KIF3A knockdown versus control siRNA in human BT-12 atypical teratoid/rhabdoid tumor cells

KIF3A is a subunit of the kinesin-2 motor that carries cargo along the cilium by intraflagellar transport, and it is needed to build primary cilia. BT-12 cells, derived from a SMARCB1-deficient atypical teratoid/rhabdoid tumor, were transfected for 72 hours with an siRNA pool against KIF3A or with a non-targeting control pool. The experiment asked how disrupting ciliogenesis changes the tumor cell proteome.

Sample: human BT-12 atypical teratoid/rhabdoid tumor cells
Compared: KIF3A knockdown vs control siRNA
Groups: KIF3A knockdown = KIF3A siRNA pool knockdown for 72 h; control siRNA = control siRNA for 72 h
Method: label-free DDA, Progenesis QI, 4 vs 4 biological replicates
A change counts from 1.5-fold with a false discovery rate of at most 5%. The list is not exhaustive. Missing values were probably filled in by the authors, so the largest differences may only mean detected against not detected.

Of 2352 proteins tested, 38 were higher and 13 lower in “KIF3A knockdown” than in “control siRNA”.

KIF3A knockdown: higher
ISG15, Ubiquitin-like protein ISG15 [P05161]: 6.6-fold, 4/4 agree
OAS1, 2'-5'-oligoadenylate synthase 1 [P00973]: 4.8-fold, 4/4 agree
PLSCR1, Phospholipid scramblase 1 [O15162]: 4.5-fold, 4/4 agree
OASL, 2'-5'-oligoadenylate synthase-like protein [Q15646]: 4.4-fold, 4/4 agree
IFIT3, Interferon-induced protein with tetratricopeptide repeats 3 [O14879]: 4.2-fold, 4/4 agree
OAS2, 2'-5'-oligoadenylate synthase 2 [P29728]: 4-fold, 4/4 agree
IFIT1, Antiviral innate immune response effector IFIT1 [P09914]: 3.5-fold, 4/4 agree
MX1, Interferon-induced GTP-binding protein Mx1 [P20591]: 3.5-fold, 4/4 agree
OAS3, 2'-5'-oligoadenylate synthase 3 [Q9Y6K5]: 3.4-fold, 4/4 agree
IFI35, Interferon-induced 35 kDa protein [P80217]: 2.8-fold, 4/4 agree
HLA-F, HLA class I histocompatibility antigen, alpha chain F [P30511]: 2.7-fold, 4/4 agree
PARP9, Protein mono-ADP-ribosyltransferase PARP9 [Q8IXQ6]: 2.4-fold, 4/4 agree
LAPTM4A, Lysosomal-associated transmembrane protein 4A [Q15012]: 2.4-fold, 4/4 agree
RNF213, E3 ubiquitin-protein ligase RNF213 [Q63HN8]: 2.2-fold, 4/4 agree
B2M, Beta-2-microglobulin [P61769]: 2.2-fold, 4/4 agree
TNFRSF10B, Tumor necrosis factor receptor superfamily member 10B [O14763]: 2.1-fold, 4/4 agree
STAT1, Signal transducer and activator of transcription 1-alpha/beta [P42224]: 2-fold, 4/4 agree
SAMHD1, Deoxynucleoside triphosphate triphosphohydrolase SAMHD1 [Q9Y3Z3]: 2-fold, 4/4 agree
APP, Amyloid-beta precursor protein [P05067]: 1.9-fold, 4/4 agree
SMPD1, Sphingomyelin phosphodiesterase [P17405]: 1.9-fold, 4/4 agree
PML, Protein PML [P29590]: 1.8-fold, 4/4 agree
RIGI, Antiviral innate immune response receptor RIG-I [O95786]: 1.8-fold, 4/4 agree
SPINT2, Kunitz-type protease inhibitor 2 [O43291]: 1.8-fold, 4/4 agree
CD9, CD9 antigen [P21926]: 1.8-fold, 4/4 agree
TAP1, Antigen peptide transporter 1 [Q03518]: 1.8-fold, 4/4 agree
EIF2AK2, Interferon-induced, double-stranded RNA-activated protein kinase [P19525]: 1.8-fold, 4/4 agree
LPCAT1, Lysophosphatidylcholine acyltransferase 1 [Q8NF37]: 1.7-fold, 4/4 agree
EHD2, EH domain-containing protein 2 [Q9NZN4]: 1.7-fold, 4/4 agree
LGALS3BP, Galectin-3-binding protein [Q08380]: 1.6-fold, 4/4 agree
ECE1, Endothelin-converting enzyme 1 [P42892]: 1.6-fold, 4/4 agree
ITM2B, Integral membrane protein 2B [Q9Y287]: 1.6-fold, 4/4 agree
PSAT1, Phosphoserine aminotransferase [Q9Y617]: 1.6-fold, 4/4 agree
DLK1, Protein delta homolog 1 [P80370]: 1.6-fold, 4/4 agree
PNPT1, Polyribonucleotide nucleotidyltransferase 1, mitochondrial [Q8TCS8]: 1.6-fold, 4/4 agree
WARS1, Tryptophan--tRNA ligase, cytoplasmic [P23381]: 1.5-fold, 4/4 agree
BST2, Bone marrow stromal antigen 2 [Q10589]: 1.5-fold, 4/4 agree
HLA-A, HLA class I histocompatibility antigen, A alpha chain [P04439]: 1.5-fold, 4/4 agree
CNP, 2',3'-cyclic-nucleotide 3'-phosphodiesterase [P09543]: 1.5-fold, 4/4 agree

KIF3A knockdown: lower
NCAPH, Condensin complex subunit 2 [Q15003]: 2.2-fold, 4/4 agree
RIOK2, Serine/threonine-protein kinase RIO2 [Q9BVS4]: 2.2-fold, 4/4 agree
SMC3, Structural maintenance of chromosomes protein 3 [Q9UQE7]: 1.8-fold, 4/4 agree
MAP4, Microtubule-associated protein 4 [P27816]: 1.8-fold, 4/4 agree
SPTAN1, Spectrin alpha chain, non-erythrocytic 1 [Q13813]: 1.7-fold, 4/4 agree
NUMA1, Nuclear mitotic apparatus protein 1 [Q14980]: 1.7-fold, 4/4 agree
GFM1, Elongation factor G, mitochondrial [Q96RP9]: 1.7-fold, 4/4 agree
NDUFA4, Cytochrome c oxidase subunit NDUFA4 [O00483]: 1.7-fold, 4/4 agree
NDUFV3, NADH dehydrogenase [ubiquinone] flavoprotein 3, mitochondrial [P56181]: 1.6-fold, 4/4 agree
SUPT6H, Transcription elongation factor SPT6 [Q7KZ85]: 1.6-fold, 4/4 agree
TPD52, Tumor protein D52 [P55327]: 1.6-fold, 4/4 agree
SLC1A4, Neutral amino acid transporter A [P43007]: 1.6-fold, 4/4 agree
LAMC1, Laminin subunit gamma-1 [P11047]: 1.5-fold, 4/4 agree

The proteins that rise are overwhelmingly interferon-stimulated genes: ISG15, the OAS family, IFIT1 and IFIT3, MX1, STAT1 and the antigen-presentation proteins B2M and TAP1. TNFRSF10B, the death receptor DR5, also goes up. Several of the proteins that fall, such as NCAPH, SMC3 and NUMA1, belong to chromosome condensation, cohesion and mitotic machinery, which fits the slower proliferation of these cells.